# HNRNPDL Heterogeneous nuclear ribonucleoprotein D like, Chlorocebus sabaeus

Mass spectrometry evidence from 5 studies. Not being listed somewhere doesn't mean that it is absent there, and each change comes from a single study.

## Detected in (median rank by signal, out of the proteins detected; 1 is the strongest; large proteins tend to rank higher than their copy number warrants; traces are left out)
* Vero E6 cells | rank 490 of 5100 (2 studies, 220 to 760)
* COS-7 cells | rank 700 of 7900 (1 study)
* Vero E6 cells (Chlorocebus sabaeus with Severe acute respiratory syndrome coronavirus 2) | rank 540 of 4300 (4 studies, 270 to 990)